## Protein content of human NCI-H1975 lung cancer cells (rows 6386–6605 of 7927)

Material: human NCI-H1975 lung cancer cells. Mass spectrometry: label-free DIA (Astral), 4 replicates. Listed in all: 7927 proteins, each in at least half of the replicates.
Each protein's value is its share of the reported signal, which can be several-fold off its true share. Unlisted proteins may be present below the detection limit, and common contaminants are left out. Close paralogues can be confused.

6386. SEC14 domain and spectrin repeat-containing protein 1 (SESTD1) [3.8 ppm]
6387. snRNA-activating protein complex subunit 1 (SNAPC1) [3.8 ppm]
6388. FGFR1 oncogene partner 2 (FGFR1OP2) [3.8 ppm]
6389. Cell division cycle-associated 7-like protein (CDCA7L) [3.8 ppm]
6390. Oxidation resistance protein 1 (OXR1) [3.8 ppm]
6391. Solute carrier family 25 member 36 (SLC25A36) [3.8 ppm]
6392. Transcription factor MafG (MAFG) [3.8 ppm, detected in 3 of 4]
6393. Zinc finger and BTB domain-containing protein 38 (ZBTB38) [3.8 ppm]
6394. MAGUK p55 subfamily member 7 (MPP7) [3.8 ppm]
6395. Zinc finger protein 629 (ZNF629) [3.8 ppm]
6396. Myb-related protein B (MYBL2) [3.8 ppm]
6397. WD and tetratricopeptide repeats protein 1 (WDTC1) [3.8 ppm]
6398. Selenoprotein K (SELENOK) [3.8 ppm]
6399. Homocysteine-responsive endoplasmic reticulum-resident ubiquitin-like domain member 1 protein (HERPUD1) [3.8 ppm]
6400. Helicase ARIP4 (RAD54L2) [3.8 ppm]
6401. Glycerophosphocholine phosphodiesterase GPCPD1 (GPCPD1) [3.8 ppm]
6402. LIM domain kinase 2 (LIMK2) [3.8 ppm]
6403. S-adenosyl-L-methionine-dependent tRNA 4-demethylwyosine synthase TYW1 (TYW1) [3.8 ppm]
6404. Lysophospholipid acyltransferase LPCAT4 (LPCAT4) [3.8 ppm]
6405. Metaxin-3 (MTX3) [3.8 ppm]
6406. Zinc finger TRAF-type-containing protein 1 (ZFTRAF1) [3.8 ppm]
6407. BTB/POZ domain-containing protein KCTD1 (KCTD1) [3.8 ppm, detected in 3 of 4]
6408. Transcription factor ETV6 (ETV6) [3.8 ppm]
6409. PH and SEC7 domain-containing protein 3 (PSD3) [3.7 ppm, detected in 3 of 4]
6410. Speckle-type POZ protein (SPOP) [3.7 ppm]
6411. BCL2/adenovirus E1B 19 kDa protein-interacting protein 2 (BNIP2) [3.7 ppm]
6412. m7GpppN-mRNA hydrolase (DCP2) [3.7 ppm]
6413. Spindle assembly abnormal protein 6 homolog (SASS6) [3.7 ppm]
6414. Arfaptin-2 (ARFIP2) [3.7 ppm]
6415. Leucine-rich repeat-containing protein 1 (LRRC1) [3.7 ppm]
6416. Ubiquitin carboxyl-terminal hydrolase CYLD (CYLD) [3.7 ppm]
6417. Activating molecule in BECN1-regulated autophagy protein 1 (AMBRA1) [3.7 ppm]
6418. Caspase activity and apoptosis inhibitor 1 (CAAP1) [3.7 ppm]
6419. YY1-associated factor 2 (YAF2) [3.7 ppm]
6420. RNA exonuclease 1 homolog (REXO1) [3.7 ppm]
6421. Radical S-adenosyl methionine domain-containing protein 1, mitochondrial (RSAD1) [3.7 ppm, detected in 3 of 4]
6422. Zinc finger protein 800 (ZNF800) [3.7 ppm]
6423. Roundabout homolog 1 (ROBO1) [3.7 ppm]
6424. Breast cancer metastasis-suppressor 1 (BRMS1) [3.7 ppm]
6425. Protein LIAT1 (LIAT1) [3.7 ppm]
6426. Glucosaminyl-phosphatidylinositol-acyltransferase PIGW (PIGW) [3.7 ppm]
6427. Katanin p60 ATPase-containing subunit A-like 1 (KATNAL1) [3.7 ppm]
6428. Polypeptide N-acetylgalactosaminyltransferase 10 (GALNT10) [3.7 ppm]
6429. Protein SCAI (SCAI) [3.7 ppm]
6430. Anaphase-promoting complex subunit 16 (ANAPC16) [3.7 ppm]
6431. Ligand-dependent corepressor (LCOR) [3.7 ppm]
6432. G patch domain-containing protein 2 (GPATCH2) [3.7 ppm]
6433. DNA dC->dU-editing enzyme APOBEC-3F (APOBEC3F) [3.7 ppm]
6434. RNA-binding motif, single-stranded-interacting protein 3 (RBMS3) [3.7 ppm, detected in 3 of 4]
6435. F-box/WD repeat-containing protein 11 (FBXW11) [3.7 ppm]
6436. AT-rich interactive domain-containing protein 4B (ARID4B) [3.7 ppm]
6437. Leucine-rich repeat-containing protein 20 (LRRC20) [3.7 ppm]
6438. DNA repair and recombination protein RAD54B (RAD54B) [3.7 ppm]
6439. Zinc finger protein 34 (ZNF34) [3.7 ppm, detected in 2 of 4]
6440. Probable proline--tRNA ligase, mitochondrial (PARS2) [3.7 ppm]
6441. KAT8 regulatory NSL complex subunit 3 (KANSL3) [3.7 ppm]
6442. Wee1-like protein kinase (WEE1) [3.7 ppm]
6443. Cyclic AMP-responsive element-binding protein 3-like protein 1 (CREB3L1) [3.6 ppm]
6444. Glycoprotein endo-alpha-1,2-mannosidase (MANEA) [3.6 ppm]
6445. Threonine aspartase 1 (TASP1) [3.6 ppm]
6446. GATA zinc finger domain-containing protein 1 (GATAD1) [3.6 ppm]
6447. Transforming growth factor beta-2 proprotein (TGFB2) [3.6 ppm]
6448. Hereditary hemochromatosis protein (HFE) [3.6 ppm]
6449. Zinc finger protein 768 (ZNF768) [3.6 ppm, detected in 3 of 4]
6450. BTB/POZ domain-containing protein KCTD21 (KCTD21) [3.6 ppm, detected in 3 of 4]
6451. Actin filament-associated protein 1-like 2 (AFAP1L2) [3.6 ppm]
6452. Synaptojanin-2 (SYNJ2) [3.6 ppm]
6453. mRNA decay activator protein ZFP36L2 (ZFP36L2) [3.6 ppm]
6454. Ran guanine nucleotide release factor (RANGRF) [3.6 ppm]
6455. Required for meiotic nuclear division protein 1 homolog (RMND1) [3.6 ppm]
6456. GSK3B-interacting protein (GSKIP) [3.6 ppm]
6457. Lysine-specific demethylase 5A (KDM5A) [3.6 ppm]
6458. Protein NPAT (NPAT) [3.6 ppm]
6459. Nicotinamide/nicotinic acid mononucleotide adenylyltransferase 1 (NMNAT1) [3.6 ppm]
6460. E3 ubiquitin-protein ligase RNF216 (RNF216) [3.6 ppm]
6461. Serine/threonine-protein kinase TAO2 (TAOK2) [3.6 ppm]
6462. Neutral amino acid transporter A (SLC1A4) [3.6 ppm]
6463. E3 SUMO-protein ligase PIAS1 (PIAS1) [3.6 ppm]
6464. Phagosome assembly factor 1 (PHAF1) [3.6 ppm, detected in 3 of 4]
6465. Clusterin-associated protein 1 (CLUAP1) [3.6 ppm]
6466. Immunoglobulin superfamily member 8 (IGSF8) [3.6 ppm]
6467. E3 ubiquitin-protein ligase MARCHF7 (MARCHF7) [3.6 ppm]
6468. Dehydrogenase/reductase SDR family member 11 (DHRS11) [3.5 ppm]
6469. Bis(monoacylglycero)phosphate synthase CLN5 (CLN5) [3.5 ppm]
6470. Myogenesis-regulating glycosidase (MYORG) [3.5 ppm]
6471. Protein DOP1B (DOP1B) [3.5 ppm]
6472. Renalase (RNLS) [3.5 ppm, detected in 2 of 4]
6473. DNA excision repair protein ERCC-1 (ERCC1) [3.5 ppm]
6474. Casein kinase I isoform gamma-1 (CSNK1G1) [3.5 ppm]
6475. Major facilitator superfamily domain-containing protein 10 (MFSD10) [3.5 ppm]
6476. Protein MTSS 2 (MTSS2) [3.5 ppm]
6477. RNA polymerase I-specific transcription initiation factor RRN3 (RRN3) [3.5 ppm]
6478. Protein lin-54 homolog (LIN54) [3.5 ppm]
6479. Maternal embryonic leucine zipper kinase (MELK) [3.5 ppm]
6480. Galectin-related protein (LGALSL) [3.5 ppm]
6481. Fidgetin-like protein 1 (FIGNL1) [3.5 ppm]
6482. Selenoprotein N (SELENON) [3.5 ppm]
6483. Transcription initiation factor TFIID subunit 3 (TAF3) [3.5 ppm]
6484. Tetratricopeptide repeat protein 21B (TTC21B) [3.5 ppm]
6485. Sodium/myo-inositol cotransporter (SLC5A3) [3.5 ppm]
6486. Spatacsin (SPG11) [3.5 ppm]
6487. BLOC-1-related complex subunit 5 (BORCS5) [3.5 ppm]
6488. FERM domain-containing protein 8 (FRMD8) [3.5 ppm]
6489. Leucine-zipper-like transcriptional regulator 1 (LZTR1) [3.5 ppm]
6490. Pleckstrin homology domain-containing family A member 7 (PLEKHA7) [3.5 ppm, detected in 3 of 4]
6491. E3 ubiquitin-protein ligase RNF168 (RNF168) [3.5 ppm]
6492. DNA polymerase delta subunit 4 (POLD4) [3.5 ppm, detected in 3 of 4]
6493. Golgi-associated plant pathogenesis-related protein 1 (GLIPR2) [3.5 ppm]
6494. Fc receptor-like protein 6 (FCRL6) [3.5 ppm, detected in 2 of 4]
6495. GRB10-interacting GYF protein 1 (GIGYF1) [3.5 ppm]
6496. tRNA dimethylallyltransferase (TRIT1) [3.5 ppm]
6497. Centromere protein L (CENPL) [3.5 ppm]
6498. Proline-rich protein 12 (PRR12) [3.5 ppm]
6499. KN motif and ankyrin repeat domain-containing protein 1 (KANK1) [3.5 ppm, detected in 2 of 4]
6500. Collagen alpha-1(VIII) chain (COL8A1) [3.5 ppm, detected in 3 of 4]
6501. Intraflagellar transport protein 57 homolog (IFT57) [3.5 ppm]
6502. Amyloid protein-binding protein 2 (APPBP2) [3.5 ppm]
6503. TBC1 domain family member 22B (TBC1D22B) [3.5 ppm]
6504. DNA replication factor Cdt1 (CDT1) [3.5 ppm]
6505. Protein PIGBOS1 (PIGBOS1) [3.5 ppm]
6506. Transmembrane protein 87B (TMEM87B) [3.5 ppm]
6507. Low-density lipoprotein receptor-related protein 10 (LRP10) [3.5 ppm]
6508. Bcl-2 homologous antagonist/killer (BAK1) [3.4 ppm, detected in 3 of 4]
6509. Basement membrane-specific heparan sulfate proteoglycan core protein (HSPG2) [3.4 ppm]
6510. UDP-GalNAc:beta-1,3-N-acetylgalactosaminyltransferase 1 (B3GALNT1) [3.4 ppm]
6511. ER membrane protein complex subunit 9 (EMC9) [3.4 ppm]
6512. E3 ubiquitin-protein ligase RNF169 (RNF169) [3.4 ppm]
6513. Histone-lysine N-methyltransferase 2C (KMT2C) [3.4 ppm]
6514. Microspherule protein 1 (MCRS1) [3.4 ppm]
6515. Kynureninase (KYNU) [3.4 ppm, detected in 2 of 4]
6516. E3 SUMO-protein ligase CBX4 (CBX4) [3.4 ppm]
6517. Peroxisomal ATPase PEX6 (PEX6) [3.4 ppm]
6518. Ena/VASP-like protein (EVL) [3.4 ppm]
6519. E3 ubiquitin-protein ligase SMURF2 (SMURF2) [3.4 ppm]
6520. Three-prime repair exonuclease 1 (TREX1) [3.4 ppm]
6521. All trans-polyprenyl-diphosphate synthase PDSS2 (PDSS2) [3.4 ppm]
6522. E3 ubiquitin-protein ligase TRIM37 (TRIM37) [3.4 ppm]
6523. Threonine--tRNA ligase 2, cytoplasmic (TARS3) [3.4 ppm]
6524. Uncharacterized protein C9orf40 (C9orf40) [3.4 ppm]
6525. Spindle and kinetochore-associated protein 2 (SKA2) [3.4 ppm, detected in 2 of 4]
6526. (3R)-3-hydroxyacyl-CoA dehydrogenase (HSD17B8) [3.4 ppm]
6527. Protein HEXIM2 (HEXIM2) [3.4 ppm]
6528. Metalloproteinase inhibitor 2 (TIMP2) [3.4 ppm]
6529. Homeobox protein SIX4 (SIX4) [3.4 ppm]
6530. Zinc finger protein 511 (ZNF511) [3.4 ppm]
6531. Pleckstrin homology domain-containing family A member 1 (PLEKHA1) [3.4 ppm]
6532. F-box/WD repeat-containing protein 8 (FBXW8) [3.4 ppm]
6533. Arrestin domain-containing protein 1 (ARRDC1) [3.4 ppm]
6534. Small ubiquitin-related modifier 1 (SUMO1) [3.4 ppm, detected in 2 of 4]
6535. DmX-like protein 1 (DMXL1) [3.4 ppm]
6536. Polypeptide N-acetylgalactosaminyltransferase 6 (GALNT6) [3.4 ppm]
6537. Chromosome transmission fidelity protein 18 homolog (CHTF18) [3.4 ppm]
6538. Centrosomal protein of 152 kDa (CEP152) [3.4 ppm, detected in 3 of 4]
6539. Calsyntenin-1 (CLSTN1) [3.4 ppm]
6540. Cyclin-dependent kinase 17 (CDK17) [3.4 ppm]
6541. PX domain-containing protein 1 (PXDC1) [3.4 ppm]
6542. Cell cycle checkpoint protein RAD17 (RAD17) [3.4 ppm]
6543. COX assembly mitochondrial protein homolog (CMC1) [3.4 ppm]
6544. F-box only protein 21 (FBXO21) [3.4 ppm]
6545. Vacuolar protein sorting-associated protein 37B (VPS37B) [3.4 ppm]
6546. Zinc finger protein 644 (ZNF644) [3.4 ppm]
6547. Zinc finger protein 654 (ZNF654) [3.4 ppm]
6548. Phosphatidylinositol N-acetylglucosaminyltransferase subunit Q (PIGQ) [3.4 ppm]
6549. Calcium-independent phospholipase A2-gamma (PNPLA8) [3.4 ppm]
6550. AT-rich interactive domain-containing protein 5B (ARID5B) [3.4 ppm]
6551. Protein NDRG2 (NDRG2) [3.4 ppm]
6552. Small ribosomal subunit protein mS38 (AURKAIP1) [3.3 ppm, detected in 2 of 4]
6553. Protein MCM10 homolog (MCM10) [3.3 ppm]
6554. DNA repair protein complementing XP-A cells (XPA) [3.3 ppm]
6555. Ubiquitin carboxyl-terminal hydrolase 20 (USP20) [3.3 ppm]
6556. E3 ubiquitin-protein ligase Jade-2 (JADE2) [3.3 ppm]
6557. DENN domain-containing protein 5B (DENND5B) [3.3 ppm]
6558. SPRY domain-containing protein 3 (SPRYD3) [3.3 ppm]
6559. Probable ATP-dependent RNA helicase DDX60 (DDX60) [3.3 ppm]
6560. Zinc finger protein 512 (ZNF512) [3.3 ppm]
6561. cGMP-specific 3',5'-cyclic phosphodiesterase (PDE5A) [3.3 ppm]
6562. Plasminogen activator inhibitor 1 (SERPINE1) [3.3 ppm]
6563. CMP-N-acetylneuraminate-beta-galactosamide-alpha-2,3-sialyltransferase 1 (ST3GAL1) [3.3 ppm]
6564. Circadian locomoter output cycles protein kaput (CLOCK) [3.3 ppm]
6565. TBC domain-containing protein kinase-like protein (TBCK) [3.3 ppm]
6566. Transcription factor Dp-1 (TFDP1) [3.3 ppm]
6567. Max-like protein X (MLX) [3.3 ppm]
6568. Ceramide glucosyltransferase (UGCG) [3.3 ppm]
6569. Nuclear prelamin A recognition factor (NARF) [3.3 ppm]
6570. Zinc finger protein with KRAB and SCAN domains 1 (ZKSCAN1) [3.3 ppm]
6571. GDNF-inducible zinc finger protein 1 (GZF1) [3.3 ppm]
6572. SH2 domain-containing adapter protein B (SHB) [3.3 ppm]
6573. POZ-, AT hook-, and zinc finger-containing protein 1 (PATZ1) [3.3 ppm]
6574. WASP homolog-associated protein with actin, membranes and microtubules (WHAMM) [3.3 ppm, detected in 3 of 4]
6575. Interleukin-1 receptor-associated kinase 4 (IRAK4) [3.3 ppm]
6576. STE20-related kinase adapter protein alpha (STRADA) [3.3 ppm]
6577. Protein mono-ADP-ribosyltransferase PARP10 (PARP10) [3.3 ppm]
6578. Transcription factor E2F3 (E2F3) [3.3 ppm]
6579. Serine/threonine-protein phosphatase 2A 56 kDa regulatory subunit beta isoform (PPP2R5B) [3.3 ppm, detected in 2 of 4]
6580. Receptor tyrosine-protein kinase erbB-2 (ERBB2) [3.3 ppm]
6581. Centriole and centriolar satellite protein OFD1 (OFD1) [3.3 ppm]
6582. Myb/SANT-like DNA-binding domain-containing protein 2 (MSANTD2) [3.3 ppm, detected in 3 of 4]
6583. Zinc finger CCHC domain-containing protein 10 (ZCCHC10) [3.3 ppm]
6584. DNA-directed RNA polymerase III subunit RPC8 (POLR3H) [3.3 ppm, detected in 3 of 4]
6585. Pleckstrin homology domain-containing family G member 3 (PLEKHG3) [3.3 ppm]
6586. Protocadherin-7 (PCDH7) [3.3 ppm, detected in 3 of 4]
6587. Choline/ethanolamine kinase (CHKB) [3.3 ppm]
6588. Krev interaction trapped protein 1 (KRIT1) [3.2 ppm]
6589. GDP-Man:Man(3)GlcNAc(2)-PP-Dol alpha-1,2-mannosyltransferase (ALG11) [3.2 ppm]
6590. Interferon-induced helicase C domain-containing protein 1 (IFIH1) [3.2 ppm, detected in 3 of 4]
6591. KICSTOR complex protein ITFG2 (ITFG2) [3.2 ppm]
6592. Sorting nexin-21 (SNX21) [3.2 ppm]
6593. Protein spire homolog 1 (SPIRE1) [3.2 ppm]
6594. Tyrosine-protein kinase ABL1 (ABL1) [3.2 ppm]
6595. NADH-cytochrome b5 reductase 2 (CYB5R2) [3.2 ppm]
6596. Segment polarity protein dishevelled homolog DVL-1 (DVL1/DVL1P1) [3.2 ppm]
6597. AP-4 complex subunit beta-1 (AP4B1) [3.2 ppm]
6598. Centrosomal AT-AC splicing factor (CENATAC) [3.2 ppm]
6599. Serine/threonine-protein kinase D2 (PRKD2) [3.2 ppm]
6600. Exonuclease 1 (EXO1) [3.2 ppm]
6601. Auxilin (DNAJC6) [3.2 ppm]
6602. Trinucleotide repeat-containing gene 6A protein (TNRC6A) [3.2 ppm]
6603. Arf-GAP with GTPase, ANK repeat and PH domain-containing protein 1 (AGAP1) [3.2 ppm]
6604. TLE family member 5 (TLE5) [3.2 ppm]
6605. Transmembrane protein 120A (TMEM120A) [3.2 ppm]